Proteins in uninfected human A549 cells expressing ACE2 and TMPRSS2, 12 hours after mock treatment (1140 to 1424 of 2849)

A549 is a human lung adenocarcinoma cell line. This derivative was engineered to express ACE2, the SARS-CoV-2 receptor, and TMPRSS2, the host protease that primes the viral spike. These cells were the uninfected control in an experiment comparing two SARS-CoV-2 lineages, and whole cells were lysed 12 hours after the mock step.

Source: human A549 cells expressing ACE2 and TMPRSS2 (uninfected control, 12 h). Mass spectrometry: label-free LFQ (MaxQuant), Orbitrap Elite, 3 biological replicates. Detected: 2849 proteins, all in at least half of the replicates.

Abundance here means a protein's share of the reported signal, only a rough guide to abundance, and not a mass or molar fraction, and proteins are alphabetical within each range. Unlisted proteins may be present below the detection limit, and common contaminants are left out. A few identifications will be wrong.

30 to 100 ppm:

| Gene name | Accession | Description |
| --- | --- | --- |
| ABCD3 | P28288 | ATP-binding cassette sub-family D member 3 |
| ABCF1 | Q8NE71 | ATP-binding cassette sub-family F member 1 |
| ABHD12 | Q8N2K0 | Lysophosphatidylserine lipase ABHD12 |
| ABHD14B | Q96IU4 | Putative protein-lysine deacylase ABHD14B |
| ACBD3 | Q9H3P7 | Golgi resident protein GCP60 |
| ACBD5 | Q5T8D3 | Acyl-CoA-binding domain-containing protein 5 |
| ADAM10 | O14672 | Disintegrin and metalloproteinase domain-containing protein 10 |
| AIMP2 | Q13155 | Aminoacyl tRNA synthase complex-interacting multifunctional protein 2 |
| ALCAM | Q13740 | CD166 antigen |
| ALDH1A3 | P47895 | Retinaldehyde dehydrogenase 3 |
| ALDH9A1 | P49189 | 4-trimethylaminobutyraldehyde dehydrogenase |
| ANXA6 | P08133 | Annexin A6 |
| ANXA8L1/ANXA8 | Q5VT79 | Annexin A8-like protein 1 |
| AP2A2 | O94973 | AP-2 complex subunit alpha-2 |
| AP2M1 | Q96CW1 | AP-2 complex subunit mu |
| AP3D1 | O14617 | AP-3 complex subunit delta-1 |
| ARHGEF1 | Q92888 | Rho guanine nucleotide exchange factor 1 |
| ARL2 | P36404 | ADP-ribosylation factor-like protein 2 |
| ARL6IP5 | O75915 | PRA1 family protein 3 |
| ATP1B3 | P54709 | Sodium/potassium-transporting ATPase subunit beta-3 |
| ATP5MK | Q96IX5 | ATP synthase F(0) complex subunit k, mitochondrial |
| ATXN2L | Q8WWM7 | Ataxin-2-like protein |
| BAIAP2L1 | Q9UHR4 | BAR/IMD domain-containing adapter protein 2-like 1 |
| BAZ1B | Q9UIG0 | Tyrosine-protein kinase BAZ1B |
| BCLAF1 | Q9NYF8 | Bcl-2-associated transcription factor 1 |
| BLMH | Q13867 | Bleomycin hydrolase |
| BOP1 | Q14137 | Ribosome biogenesis protein BOP1 |
| BZW2 | Q9Y6E2 | eIF5-mimic protein 1 |
| CAMK2D | Q13557 | Calcium/calmodulin-dependent protein kinase type II subunit delta |
| CARHSP1 | Q9Y2V2 | Calcium-regulated heat-stable protein 1 |
| CAVIN2 | O95810 | Caveolae-associated protein 2 |
| CD109 | Q6YHK3 | CD109 antigen |
| CEBPZ | Q03701 | CCAAT/enhancer-binding protein zeta |
| CHCHD2/CHCHD2P9 | Q9Y6H1 | Coiled-coil-helix-coiled-coil-helix domain-containing protein 2 |
| CHMP4B | Q9H444 | Charged multivesicular body protein 4b |
| CHP1 | Q99653 | Calcineurin B homologous protein 1 |
| CNN2 | Q99439 | Calponin-2 |
| CNN3 | Q15417 | Calponin-3 |
| CNP | P09543 | 2',3'-cyclic-nucleotide 3'-phosphodiesterase |
| COLGALT1 | Q8NBJ5 | Procollagen galactosyltransferase 1 |
| COMT | P21964 | Catechol O-methyltransferase |
| COPS3 | Q9UNS2 | COP9 signalosome complex subunit 3 |
| COPZ1 | P61923 | Coatomer subunit zeta-1 |
| CPSF3 | Q9UKF6 | Cleavage and polyadenylation specificity factor subunit 3 |
| CSNK2B | P67870 | Casein kinase II subunit beta |
| CTNNB1 | P35222 | Catenin beta-1 |
| CTNNBL1 | Q8WYA6 | Beta-catenin-like protein 1 |
| DAZAP1 | Q96EP5 | DAZ-associated protein 1 |
| DBN1 | Q16643 | Drebrin |
| DDX24 | Q9GZR7 | ATP-dependent RNA helicase DDX24 |
| DHCR24 | Q15392 | Delta(24)-sterol reductase |
| DHCR7 | Q9UBM7 | 7-dehydrocholesterol reductase |
| DHRS7 | Q9Y394 | Dehydrogenase/reductase SDR family member 7 |
| DLAT | P10515 | Dihydrolipoyllysine-residue acetyltransferase component of pyruvate dehydrogenase complex, mitochondrial |
| DNAAF5 | Q86Y56 | Dynein axonemal assembly factor 5 |
| DNAJA3 | Q96EY1 | DnaJ homolog subfamily A member 3, mitochondrial |
| DNAJB1 | P25685 | DnaJ homolog subfamily B member 1 |
| DNM2 | P50570 | Dynamin-2 |
| DNMT1 | P26358 | DNA (cytosine-5)-methyltransferase 1 |
| DTYMK | P23919 | Thymidylate kinase |
| DYNC1LI2 | O43237 | Cytoplasmic dynein 1 light intermediate chain 2 |
| EEA1 | Q15075 | Early endosome antigen 1 |
| EHD4 | Q9H223 | EH domain-containing protein 4 |
| EIF4A2 | Q14240 | Eukaryotic initiation factor 4A-II |
| ELOB | Q15370 | Elongin-B |
| EMD | P50402 | Emerin |
| EML4 | Q9HC35 | Echinoderm microtubule-associated protein-like 4 |
| ENO2 | P09104 | Gamma-enolase |
| ENOPH1 | Q9UHY7 | Enolase-phosphatase E1 |
| EPS8L2 | Q9H6S3 | Epidermal growth factor receptor kinase substrate 8-like protein 2 |
| ERLIN1 | O75477 | Erlin-1 |
| ERLIN2 | O94905 | Erlin-2 |
| ERP44 | Q9BS26 | Endoplasmic reticulum resident protein 44 |
| EXOSC10 | Q01780 | Exosome complex component 10 |
| FAR1 | Q8WVX9 | Fatty acyl-CoA reductase 1 |
| FLOT2 | Q14254 | Flotillin-2 |
| GATD3 | P0DPI2 | Glutamine amidotransferase-like class 1 domain-containing protein 3, mitochondrial |
| GBE1 | Q04446 | 1,4-alpha-glucan-branching enzyme |
| GEMIN5 | Q8TEQ6 | Gem-associated protein 5 |
| GFPT2 | O94808 | Glutamine--fructose-6-phosphate aminotransferase [isomerizing] 2 |
| GIPC1 | O14908 | PDZ domain-containing protein GIPC1 |
| GNE | Q9Y223 | Bifunctional UDP-N-acetylglucosamine 2-epimerase/N-acetylmannosamine kinase |
| GNPDA1 | P46926 | Glucosamine-6-phosphate deaminase 1 |
| GNS | P15586 | N-acetylglucosamine-6-sulfatase |
| GOLGB1 | Q14789 | Golgin subfamily B member 1 |
| GPD2 | P43304 | Glycerol-3-phosphate dehydrogenase, mitochondrial |
| GPS1 | Q13098 | COP9 signalosome complex subunit 1 |
| HADH | Q16836 | Hydroxyacyl-coenzyme A dehydrogenase, mitochondrial |
| HEXA | P06865 | Beta-hexosaminidase subunit alpha |
| HIBADH | P31937 | 3-hydroxyisobutyrate dehydrogenase, mitochondrial |
| HM13 | Q8TCT9 | Signal peptide peptidase |
| HMOX2 | P30519 | Heme oxygenase 2 |
| HP1BP3 | Q5SSJ5 | Heterochromatin protein 1-binding protein 3 |
| HPCAL1 | P37235 | Hippocalcin-like protein 1 |
| HSD17B11 | Q8NBQ5 | Estradiol 17-beta-dehydrogenase 11 |
| HTATIP2 | Q9BUP3 | Protein HTATIP2 |
| IDH2 | P48735 | Isocitrate dehydrogenase [NADP], mitochondrial |
| IDH3G | P51553 | Isocitrate dehydrogenase [NAD] subunit gamma, mitochondrial |
| IL18 | Q14116 | Interleukin-18 |
| IMPA1 | P29218 | Inositol monophosphatase 1 |
| IRF2BP2 | Q7Z5L9 | Interferon regulatory factor 2-binding protein 2 |
| IST1 | P53990 | IST1 homolog |
| ITPR3 | Q14573 | Inositol 1,4,5-trisphosphate-gated calcium channel ITPR3 |
| KIF23 | Q02241 | Kinesin-like protein KIF23 |
| KPNA6/KPNA5 | O60684 | Importin subunit alpha-7 |
| LMAN2 | Q12907 | Vesicular integral-membrane protein VIP36 |
| LMO7 | Q8WWI1 | LIM domain only protein 7 |
| LSM2 | Q9Y333 | U6 snRNA-associated Sm-like protein LSm2 |
| MACF1 | H3BPE1 | Microtubule-actin cross-linking factor 1, isoforms 1/2/3/5 |
| MAPK1 | P28482 | Mitogen-activated protein kinase 1 |
| MARCKS | P29966 | Myristoylated alanine-rich C-kinase substrate |
| MBOAT7 | Q96N66 | Membrane-bound acylglycerophosphatidylinositol O-acyltransferase MBOAT7 |
| MCCC2 | Q9HCC0 | Methylcrotonoyl-CoA carboxylase beta chain, mitochondrial |
| ME2 | P23368 | NAD-dependent malic enzyme, mitochondrial |
| MEMO1 | Q9Y316 | Protein MEMO1 |
| MID1 | O15344 | E3 ubiquitin-protein ligase Midline-1 |
| MPDU1 | O75352 | Mannose-P-dolichol utilization defect 1 protein |
| MRPL39 | Q9NYK5 | Large ribosomal subunit protein mL39 |
| MRPL4 | Q9BYD3 | Large ribosomal subunit protein uL4m |
| MRPS22 | P82650 | Small ribosomal subunit protein mS22 |
| MRPS23 | Q9Y3D9 | Small ribosomal subunit protein mS23 |
| MTA2 | O94776 | Metastasis-associated protein MTA2 |
| MTDH | Q86UE4 | Protein LYRIC |
| MTHFD2 | P13995 | Bifunctional methylenetetrahydrofolate dehydrogenase/cyclohydrolase, mitochondrial |
| MYO18A | Q92614 | Unconventional myosin-XVIIIa |
| NAGK | Q9UJ70 | N-acetyl-D-glucosamine kinase |
| NCLN | Q969V3 | BOS complex subunit NCLN |
| NDRG3 | Q9UGV2 | Protein NDRG3 |
| NDUFA13 | Q9P0J0 | NADH dehydrogenase [ubiquinone] 1 alpha subcomplex subunit 13 |
| NDUFA4 | O00483 | Cytochrome c oxidase subunit NDUFA4 |
| NDUFS4 | O43181 | NADH dehydrogenase [ubiquinone] iron-sulfur protein 4, mitochondrial |
| NIFK | Q9BYG3 | MKI67 FHA domain-interacting nucleolar phosphoprotein |
| NLRP2 | Q9NX02 | NACHT, LRR and PYD domains-containing protein 2 |
| NOB1 | Q9ULX3 | RNA-binding protein NOB1 |
| NOL6 | Q9H6R4 | Nucleolar protein 6 |
| NOLC1 | Q14978 | Nucleolar and coiled-body phosphoprotein 1 |
| NPLOC4 | Q8TAT6 | Nuclear protein localization protein 4 homolog |
| NPM3 | O75607 | Nucleoplasmin-3 |
| NRBP1 | Q9UHY1 | Nuclear receptor-binding protein |
| NRDC | O43847 | Nardilysin |
| NUP133 | Q8WUM0 | Nuclear pore complex protein Nup133 |
| NUP214 | P35658 | Nuclear pore complex protein Nup214 |
| NUP62 | P37198 | Nuclear pore glycoprotein p62 |
| NUP85 | Q9BW27 | Nuclear pore complex protein Nup85 |
| OAS3 | Q9Y6K5 | 2'-5'-oligoadenylate synthase 3 |
| OGT | O15294 | UDP-N-acetylglucosamine--peptide N-acetylglucosaminyltransferase 110 kDa subunit |
| OSBP | P22059 | Oxysterol-binding protein 1 |
| PAIP1 | Q9H074 | Polyadenylate-binding protein-interacting protein 1 |
| PAK4 | O96013 | Serine/threonine-protein kinase PAK 4 |
| PBDC1 | Q9BVG4 | Protein PBDC1 |
| PCYOX1 | Q9UHG3 | Prenylcysteine oxidase 1 |
| PDAP1 | Q13442 | 28 kDa heat- and acid-stable phosphoprotein |
| PDCD10 | Q9BUL8 | Programmed cell death protein 10 |
| PDE12 | Q6L8Q7 | 2',5'-phosphodiesterase 12 |
| PDLIM7 | Q9NR12 | PDZ and LIM domain protein 7 |
| PELP1 | Q8IZL8 | Proline-, glutamic acid- and leucine-rich protein 1 |
| PFDN2 | Q9UHV9 | Prefoldin subunit 2 |
| PFKL | P17858 | ATP-dependent 6-phosphofructokinase, liver type |
| PFKM | P08237 | ATP-dependent 6-phosphofructokinase, muscle type |
| PGP | A6NDG6 | Glycerol-3-phosphate phosphatase |
| PITPNA | Q00169 | Phosphatidylinositol transfer protein alpha isoform |
| PLIN2 | Q99541 | Perilipin-2 |
| PLOD3 | O60568 | Multifunctional procollagen lysine hydroxylase and glycosyltransferase LH3 |
| PMM2 | O15305 | Phosphomannomutase 2 |
| POLR1C | O15160 | DNA-directed RNA polymerases I and III subunit RPAC1 |
| POLR2B | P30876 | DNA-directed RNA polymerase II subunit RPB2 |
| PPIF | P30405 | Peptidyl-prolyl cis-trans isomerase F, mitochondrial |
| PPIL1 | Q9Y3C6 | Peptidyl-prolyl cis-trans isomerase-like 1 |
| PPP6C | O00743 | Serine/threonine-protein phosphatase 6 catalytic subunit |
| PREP | P48147 | Prolyl endopeptidase |
| PRKAR2A | P13861 | cAMP-dependent protein kinase type II-alpha regulatory subunit |
| PRKRA | O75569 | Interferon-inducible double-stranded RNA-dependent protein kinase activator A |
| PRMT3 | O60678 | Protein arginine N-methyltransferase 3 |
| PRPF31 | Q8WWY3 | U4/U6 small nuclear ribonucleoprotein Prp31 |
| PRPF4 | O43172 | U4/U6 small nuclear ribonucleoprotein Prp4 |
| PRXL2A | Q9BRX8 | Peroxiredoxin-like 2A |
| PSMD8 | P48556 | 26S proteasome non-ATPase regulatory subunit 8 |
| PSMF1 | Q92530 | Proteasome inhibitor PI31 subunit |
| PSPC1 | Q8WXF1 | Paraspeckle component 1 |
| PTPA | Q15257 | Serine/threonine-protein phosphatase 2A activator |
| PTPN1 | P18031 | Tyrosine-protein phosphatase non-receptor type 1 |
| PTPN11 | Q06124 | Tyrosine-protein phosphatase non-receptor type 11 |
| PUS7 | Q96PZ0 | Pseudouridylate synthase 7 homolog |
| PXN | P49023 | Paxillin |
| QDPR | P09417 | Dihydropteridine reductase |
| RAB18 | Q9NP72 | Ras-related protein Rab-18 |
| RBBP4 | Q09028 | Histone-binding protein RBBP4 |
| RBM4 | Q9BWF3 | RNA-binding protein 4 |
| RBM8A | Q9Y5S9 | RNA-binding protein 8A |
| RFC4 | P35249 | Replication factor C subunit 4 |
| RHEB | Q15382 | GTP-binding protein Rheb |
| RO60 | P10155 | RNA-binding protein RO60 |
| ROCK2 | O75116 | Rho-associated protein kinase 2 |
| RPL35 | P42766 | Large ribosomal subunit protein uL29 |
| S100A13 | Q99584 | Protein S100-A13 |
| SAMM50 | Q9Y512 | Sorting and assembly machinery component 50 homolog |
| SARNP | P82979 | SAP domain-containing ribonucleoprotein |
| SCAMP3 | O14828 | Secretory carrier-associated membrane protein 3 |
| SCP2 | P22307 | Sterol carrier protein 2 |
| SCRIB | Q14160 | Protein scribble homolog |
| SDF4 | Q9BRK5 | 45 kDa calcium-binding protein |
| SDHB | P21912 | Succinate dehydrogenase [ubiquinone] iron-sulfur subunit, mitochondrial |
| SEC16A | O15027 | Protein transport protein Sec16A |
| SEPHS1 | P49903 | Selenide, water dikinase 1 |
| SERPINE1 | P05121 | Plasminogen activator inhibitor 1 |
| SF3A2 | Q15428 | Splicing factor 3A subunit 2 |
| SH3KBP1 | Q96B97 | SH3 domain-containing kinase-binding protein 1 |
| SHMT1 | P34896 | Serine hydroxymethyltransferase, cytosolic |
| SHTN1 | A0MZ66 | Shootin-1 |
| SKIC8 | Q9GZS3 | Superkiller complex protein 8 |
| SMC1A | Q14683 | Structural maintenance of chromosomes protein 1A |
| SMC3 | Q9UQE7 | Structural maintenance of chromosomes protein 3 |
| SMC4 | Q9NTJ3 | Structural maintenance of chromosomes protein 4 |
| SNRPF | P62306 | Small nuclear ribonucleoprotein F |
| SNRPG/SNRPGP15 | P62308 | Small nuclear ribonucleoprotein G |
| SNW1 | Q13573 | SNW domain-containing protein 1 |
| SNX12 | Q9UMY4 | Sorting nexin-12 |
| SNX2 | O60749 | Sorting nexin-2 |
| SORD | Q00796 | Sorbitol dehydrogenase |
| SPAG9 | O60271 | C-Jun-amino-terminal kinase-interacting protein 4 |
| SPCS1 | Q9Y6A9 | Signal peptidase complex subunit 1 |
| SQLE | Q14534 | Squalene monooxygenase |
| SRPK1 | Q96SB4 | SRSF protein kinase 1 |
| SRPRB | Q9Y5M8 | Signal recognition particle receptor subunit beta |
| SRRT | Q9BXP5 | Serrate RNA effector molecule homolog |
| SRSF10 | O75494 | Serine/arginine-rich splicing factor 10 |
| SSR1 | P43307 | Translocon-associated protein subunit alpha |
| STAM | Q92783 | Signal transducing adapter molecule 1 |
| STIM1 | Q13586 | Stromal interaction molecule 1 |
| STMN1 | P16949 | Stathmin |
| STT3A | P46977 | Dolichyl-diphosphooligosaccharide--protein glycosyltransferase subunit STT3A |
| STT3B | Q8TCJ2 | Dolichyl-diphosphooligosaccharide--protein glycosyltransferase subunit STT3B |
| SUCLA2 | Q9P2R7 | Succinate--CoA ligase [ADP-forming] subunit beta, mitochondrial |
| SYMPK | Q92797 | Symplekin |
| SYNE1 | Q8NF91 | Nesprin-1 |
| SYPL1 | C9JYN0 | Synaptophysin-like protein 1 |
| TAF15 | Q92804 | TATA-binding protein-associated factor 2N |
| TBCB | Q99426 | Tubulin-folding cofactor B |
| TBCE | Q15813 | Tubulin-specific chaperone E |
| TBL2 | Q9Y4P3 | Transducin beta-like protein 2 |
| TCEA1 | P23193 | Transcription elongation factor A protein 1 |
| TCERG1 | O14776 | Transcription elongation regulator 1 |
| TECR | Q9NZ01 | Very-long-chain enoyl-CoA reductase |
| THOP1 | P52888 | Thimet oligopeptidase |
| TM9SF3 | Q9HD45 | Transmembrane 9 superfamily member 3 |
| TMED7 | Q9Y3B3 | Transmembrane emp24 domain-containing protein 7 |
| TMEM14C | Q9P0S9 | Transmembrane protein 14C |
| TMEM214 | Q6NUQ4 | Transmembrane protein 214 |
| TMSB10 | P63313 | Thymosin beta-10 |
| TMX1 | Q9H3N1 | Thioredoxin-related transmembrane protein 1 |
| TNPO3 | Q9Y5L0 | Transportin-3 |
| TOP1 | P11387 | DNA topoisomerase 1 |
| TOR1AIP1 | Q5JTV8 | Torsin-1A-interacting protein 1 |
| TRIP13 | Q15645 | Pachytene checkpoint protein 2 homolog |
| TRMT10C | Q7L0Y3 | tRNA methyltransferase 10 homolog C |
| TRMT112 | Q9UI30 | Multifunctional methyltransferase subunit TRM112-like protein |
| TSG101 | Q99816 | Tumor susceptibility gene 101 protein |
| TST | Q16762 | Thiosulfate sulfurtransferase |
| TWF1 | Q12792 | Twinfilin-1 |
| TYMS | P04818 | Thymidylate synthase |
| UBA6 | A0AVT1 | Ubiquitin-like modifier-activating enzyme 6 |
| UBE2D2/UBE2D3 | P62837 | Ubiquitin-conjugating enzyme E2 D2 |
| UBE2K | P61086 | Ubiquitin-conjugating enzyme E2 K |
| UBE2O | Q9C0C9 | (E3-independent) E2 ubiquitin-conjugating enzyme |
| UBXN1 | Q04323 | UBX domain-containing protein 1 |
| UFD1 | Q92890 | Ubiquitin recognition factor in ER-associated degradation protein 1 |
| UFM1 | P61960 | Ubiquitin-fold modifier 1 |
| UGGT1 | Q9NYU2 | UDP-glucose:glycoprotein glucosyltransferase 1 |
| UNC45A | Q9H3U1 | Protein unc-45 homolog A |
| USP39 | Q53GS9 | Ubiquitin carboxyl-terminal hydrolase 39 |
| UTP14A | Q9BVJ6 | U3 small nucleolar RNA-associated protein 14 homolog A |
| UTP4 | Q969X6 | U3 small nucleolar RNA-associated protein 4 homolog |
| VBP1 | P61758 | Prefoldin subunit 3 |
| VPS4A | Q9UN37 | Vacuolar protein sorting-associated protein 4A |
| VRK1 | Q99986 | Serine/threonine-protein kinase VRK1 |
| WDR12 | Q9GZL7 | Ribosome biogenesis protein WDR12 |
| WDR36 | Q8NI36 | WD repeat-containing protein 36 |
| WDR43 | Q15061 | WD repeat-containing protein 43 |
| XPNPEP1 | Q9NQW7 | Xaa-Pro aminopeptidase 1 |
| XPOT | O43592 | Exportin-T |
| YARS2 | Q9Y2Z4 | Tyrosine--tRNA ligase, mitochondrial |
| ZC3HAV1 | Q7Z2W4 | Zinc finger CCCH-type antiviral protein 1 |
| ZFR | Q96KR1 | Zinc finger RNA-binding protein |
| ZMPSTE24 | O75844 | CAAX prenyl protease 1 homolog |
| ZYX | Q15942 | Zyxin |